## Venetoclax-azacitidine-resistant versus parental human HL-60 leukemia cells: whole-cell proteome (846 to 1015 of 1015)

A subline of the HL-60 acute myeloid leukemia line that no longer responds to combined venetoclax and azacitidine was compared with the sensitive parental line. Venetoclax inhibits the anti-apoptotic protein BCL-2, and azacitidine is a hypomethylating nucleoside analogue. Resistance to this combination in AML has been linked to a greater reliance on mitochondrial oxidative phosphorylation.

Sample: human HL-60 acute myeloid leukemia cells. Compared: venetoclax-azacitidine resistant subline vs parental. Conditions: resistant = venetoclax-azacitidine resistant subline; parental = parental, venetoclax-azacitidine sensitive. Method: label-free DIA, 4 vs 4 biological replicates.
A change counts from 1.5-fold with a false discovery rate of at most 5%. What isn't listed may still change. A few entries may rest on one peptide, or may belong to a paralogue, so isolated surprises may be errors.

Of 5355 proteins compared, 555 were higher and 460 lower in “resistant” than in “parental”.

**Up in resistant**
symbol	description	fold	q
PDIA4	Protein disulfide-isomerase A4	1.6×	5e-06
GALNT2	Polypeptide N-acetylgalactosaminyltransferase 2	1.6×	5e-05
PARP14	Protein mono-ADP-ribosyltransferase PARP14	1.6×	0.02
DNAJC3	DnaJ homolog subfamily C member 3	1.6×	3e-06
OXCT1	Succinyl-CoA:3-ketoacid coenzyme A transferase 1, mitochondrial	1.6×	6e-05
STX3	Syntaxin-3	1.6×	0.001
CISD1	CDGSH iron-sulfur domain-containing protein 1	1.6×	0.0002
TGFB1	Transforming growth factor beta-1 proprotein	1.6×	8e-05
POR	NADPH--cytochrome P450 reductase	1.6×	7e-06
IDH1	Isocitrate dehydrogenase [NADP] cytoplasmic	1.6×	8e-06
PRKCSH	Glucosidase 2 subunit beta	1.6×	5e-06
CBR1	Carbonyl reductase [NADPH] 1	1.6×	2e-05
ATP5PD	ATP synthase peripheral stalk subunit d, mitochondrial	1.6×	0.001
ACAD9	Complex I assembly factor ACAD9, mitochondrial	1.6×	3e-05
FKBP3	Peptidyl-prolyl cis-trans isomerase FKBP3	1.6×	3e-06
LMAN2	Vesicular integral-membrane protein VIP36	1.6×	1e-05
GALK1	Galactokinase	1.6×	4e-05
TICAM2/TMED7	TIR domain-containing adapter molecule 2	1.6×	1e-05
DOCK11	Dedicator of cytokinesis protein 11	1.6×	0.0006
RPP40	Ribonuclease P protein subunit p40	1.6×	0.0002
MT-CO3	Cytochrome c oxidase subunit 3	1.6×	0.003
HARS2	Histidine--tRNA ligase, mitochondrial	1.6×	0.0002
GRHPR	Glyoxylate reductase/hydroxypyruvate reductase	1.6×	1e-05
STXBP5	Syntaxin-binding protein 5	1.6×	0.0006
RIGI	Antiviral innate immune response receptor RIG-I	1.6×	0.0004
ASMTL	Probable bifunctional dTTP/UTP pyrophosphatase/methyltransferase protein	1.6×	0.005
LIG4	DNA ligase 4	1.6×	0.002
SAR1B	Small COPII coat GTPase SAR1B	1.6×	0.0001
SUN1	SUN domain-containing protein 1	1.6×	0.003
FECH	Ferrochelatase, mitochondrial	1.6×	0.0002
AP3S1	AP-3 complex subunit sigma-1	1.6×	0.0003
KIFC1	Kinesin-like protein KIFC1	1.6×	0.0001
ZNF687	Zinc finger protein 687	1.6×	0.001
GSTP1	Glutathione S-transferase P	1.6×	0.0006
VPS45	Vacuolar protein sorting-associated protein 45	1.6×	0.008
KMT2C	Histone-lysine N-methyltransferase 2C	1.6×	0.04
TMEM50B	Transmembrane protein 50B	1.6×	0.01
FAHD2A	Oxaloacetate tautomerase FAHD2A, mitochondrial	1.6×	2e-05
SLC25A24	Mitochondrial adenyl nucleotide antiporter SLC25A24	1.6×	0.01
NDUFA6	NADH dehydrogenase [ubiquinone] 1 alpha subcomplex subunit 6	1.6×	0.0002
MRPS27	Small ribosomal subunit protein mS27	1.6×	6e-05
NFKB2	Nuclear factor NF-kappa-B p100 subunit	1.6×	0.01
ANXA5	Annexin A5	1.6×	0.0001
SP3	Transcription factor Sp3	1.6×	0.03
ADI1	Acireductone dioxygenase	1.6×	3e-05
B3GLCT	Beta-1,3-glucosyltransferase	1.6×	0.03
GTPBP6	Putative GTP-binding protein 6	1.6×	0.001
MARCKSL1	MARCKS-related protein	1.6×	0.0008
ACAP1	Arf-GAP with coiled-coil, ANK repeat and PH domain-containing protein 1	1.6×	0.0008
PPP2R5D	Serine/threonine-protein phosphatase 2A 56 kDa regulatory subunit delta isoform	1.6×	0.01
TOR1B	Torsin-1B	1.6×	0.004
CLCC1	Chloride channel CLIC-like protein 1	1.6×	0.0004
AKAP9	A-kinase anchor protein 9	1.6×	0.0004
USP4	Ubiquitin carboxyl-terminal hydrolase 4	1.6×	0.0006
GATAD1	GATA zinc finger domain-containing protein 1	1.6×	0.01
P3H1	Prolyl 3-hydroxylase 1	1.6×	7e-06
OSTF1	Osteoclast-stimulating factor 1	1.6×	5e-05
WASHC5	WASH complex subunit 5	1.6×	6e-05
ASL	Argininosuccinate lyase	1.6×	0.04
SPATS2L	SPATS2-like protein	1.6×	0.03
PYM1	Partner of Y14 and mago	1.5×	0.03
ACSL3	Fatty acid CoA ligase Acsl3	1.5×	3e-05
TM9SF2	Transmembrane 9 superfamily member 2	1.5×	6e-05
SSR1	Translocon-associated protein subunit alpha	1.5×	0.0008
PDCD6	Programmed cell death protein 6	1.5×	0.0009
SDHD	Succinate dehydrogenase [ubiquinone] cytochrome b small subunit, mitochondrial	1.5×	0.05
GANAB	Neutral alpha-glucosidase AB	1.5×	0.0002
CS	Citrate synthase, mitochondrial	1.5×	2e-05
PIGK	GPI-anchor transamidase	1.5×	0.0001
PTRHD1	Putative peptidyl-tRNA hydrolase PTRHD1	1.5×	0.005
AP2M1	AP-2 complex subunit mu	1.5×	1e-05
ECH1	Delta(3,5)-Delta(2,4)-dienoyl-CoA isomerase, mitochondrial	1.5×	0.0002
PTGES2	Prostaglandin E synthase 2	1.5×	9e-06
TSPO	Translocator protein	1.5×	0.0009
UPF3A	Regulator of nonsense transcripts 3A	1.5×	0.03
LNPEP	Leucyl-cystinyl aminopeptidase	1.5×	0.0001
SLC25A3	Solute carrier family 25 member 3	1.5×	0.0001
SPR	Sepiapterin reductase	1.5×	0.0003
CAT	Catalase	1.5×	5e-05
CRELD2	Protein disulfide isomerase CRELD2	1.5×	0.02
RPS6KB1	Ribosomal protein S6 kinase beta-1	1.5×	0.01
STAM2	Signal transducing adapter molecule 2	1.5×	0.008
CA2	Carbonic anhydrase 2	1.5×	0.0006
PTPN1	Tyrosine-protein phosphatase non-receptor type 1	1.5×	9e-06
MACROH2A2	Core histone macro-H2A.2	1.5×	0.008
IFI35	Interferon-induced 35 kDa protein	1.5×	0.003
MRPS22	Small ribosomal subunit protein mS22	1.5×	0.0003
PDPR	Pyruvate dehydrogenase phosphatase regulatory subunit, mitochondrial	1.5×	0.0004
SYTL1	Synaptotagmin-like protein 1	1.5×	0.002
HSPB1	Heat shock protein beta-1	1.5×	0.0003
PIGS	GPI-anchor transamidase component PIGS	1.5×	0.001
SIRT3	NAD-dependent protein deacetylase sirtuin-3, mitochondrial	1.5×	0.04
ZBED1	E3 SUMO-protein ligase ZBED1	1.5×	0.03
DMAC2L	ATP synthase subunit s, mitochondrial	1.5×	0.005
FAM162A	Protein FAM162A	1.5×	0.0001
CBLB	E3 ubiquitin-protein ligase CBL-B	1.5×	0.0008
NLRX1	NLR family member X1	1.5×	0.007
ERMP1	Endoplasmic reticulum metallopeptidase 1	1.5×	0.0007
COQ3	Ubiquinone biosynthesis O-methyltransferase, mitochondrial	1.5×	0.0004
ISCU	Iron-sulfur cluster assembly enzyme ISCU	1.5×	0.01
YARS2	Tyrosine--tRNA ligase, mitochondrial	1.5×	0.001
UGGT1	UDP-glucose:glycoprotein glucosyltransferase 1	1.5×	1e-05
MSRA	Mitochondrial peptide methionine sulfoxide reductase	1.5×	0.005
FKBP4	Peptidyl-prolyl cis-trans isomerase FKBP4	1.5×	3e-05
ACAA1	3-ketoacyl-CoA thiolase, peroxisomal	1.5×	0.0004
PCYT2	Ethanolamine-phosphate cytidylyltransferase	1.5×	0.02
TXNDC12	Thioredoxin domain-containing protein 12	1.5×	3e-05
GPAA1	GPI-anchor transamidase component GPAA1	1.5×	0.0001
GOLGA2	Golgin subfamily A member 2	1.5×	0.0002
PRKCB	Protein kinase C beta type	1.5×	0.05
ATM	Serine-protein kinase ATM	1.5×	0.0003
SPAST	Spastin	1.5×	0.007
VPS72	Vacuolar protein sorting-associated protein 72 homolog	1.5×	0.0008
LRRFIP2	Leucine-rich repeat flightless-interacting protein 2	1.5×	0.004

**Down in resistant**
gene_name	name	fold	q
TPT1	Translationally-controlled tumor protein	1.6×	8e-05
ABR	Active breakpoint cluster region-related protein	1.6×	0.01
CDC123	Translation initiation factor eIF2 assembly protein	1.6×	0.002
CKS1B	Cyclin-dependent kinases regulatory subunit 1	1.6×	0.0004
USP1	Ubiquitin carboxyl-terminal hydrolase 1	1.6×	0.02
FOXJ3	Forkhead box protein J3	1.6×	0.03
CGAS	Cyclic GMP-AMP synthase	1.6×	0.02
MAGED1	Melanoma-associated antigen D1	1.6×	0.003
TYW3	tRNA wybutosine-synthesizing protein 3 homolog	1.6×	0.02
ORC6	Origin recognition complex subunit 6	1.6×	0.0002
SELENOH	Selenoprotein H	1.6×	0.001
MPHOSPH6	M-phase phosphoprotein 6	1.6×	6e-05
DOHH	Deoxyhypusine hydroxylase	1.6×	2e-05
PLA2G4A	Cytosolic phospholipase A2	1.6×	0.0002
IFT122	Intraflagellar transport protein 122 homolog	1.6×	0.04
TAX1BP1	Tax1-binding protein 1	1.6×	0.001
PLEKHO2	Pleckstrin homology domain-containing family O member 2	1.6×	0.03
NARS1	Asparagine--tRNA ligase, cytoplasmic	1.6×	2e-06
UBA6	Ubiquitin-like modifier-activating enzyme 6	1.5×	0.02
EXOSC10	Exosome complex component 10	1.5×	0.0002
UBQLN4	Ubiquilin-4	1.5×	0.002
ACD	Adrenocortical dysplasia protein homolog	1.5×	0.0002
ME2	NAD-dependent malic enzyme, mitochondrial	1.5×	0.0005
EIF4H	Eukaryotic translation initiation factor 4H	1.5×	0.001
ZBTB21	Zinc finger and BTB domain-containing protein 21	1.5×	0.02
WDR7	WD repeat-containing protein 7	1.5×	0.0004
ARMC6	Armadillo repeat-containing protein 6	1.5×	2e-05
ISG20L2	Interferon-stimulated 20 kDa exonuclease-like 2	1.5×	0.02
CBFA2T3	Protein CBFA2T3	1.5×	0.03
HPDL	4-hydroxyphenylpyruvate dioxygenase-like protein	1.5×	0.003
CD44	CD44 antigen	1.5×	0.0001
FPGS	Folylpolyglutamate synthase, mitochondrial	1.5×	0.001
G3BP2	Ras GTPase-activating protein-binding protein 2	1.5×	0.03
HDGF	Hepatoma-derived growth factor	1.5×	9e-05
STARD3NL	STARD3 N-terminal-like protein	1.5×	0.02
RAB4A	Ras-related protein Rab-4A	1.5×	7e-05
LONP2	Lon protease homolog 2, peroxisomal	1.5×	0.04
PDCD7	Programmed cell death protein 7	1.5×	0.02
UBA3	NEDD8-activating enzyme E1 catalytic subunit	1.5×	0.01
ADAT2	tRNA-specific adenosine deaminase 2	1.5×	0.001
SLC33A1	Acetyl-coenzyme A transporter 1	1.5×	0.008
SET	Protein SET	1.5×	0.01
SKA2	Spindle and kinetochore-associated protein 2	1.5×	0.01
ESS2	Splicing factor ESS-2 homolog	1.5×	0.0003
CXorf38	Uncharacterized protein CXorf38	1.5×	0.002
TMEM230	Transmembrane protein 230	1.5×	0.04
SMAD4	Mothers against decapentaplegic homolog 4	1.5×	0.0004
UFD1	Ubiquitin recognition factor in ER-associated degradation protein 1	1.5×	0.003
PHGDH	D-3-phosphoglycerate dehydrogenase	1.5×	4e-05
AP4M1	AP-4 complex subunit mu-1	1.5×	0.03
REPIN1	DNA-binding protein REPIN1	1.5×	0.003
TAB1	TGF-beta-activated kinase 1 and MAP3K7-binding protein 1	1.5×	0.007
APP	Amyloid-beta precursor protein	1.5×	0.005
TNKS1BP1	182 kDa tankyrase-1-binding protein	1.5×	0.0007
AHCTF1	Protein ELYS	1.5×	3e-05
ARMC8	Armadillo repeat-containing protein 8	1.5×	0.04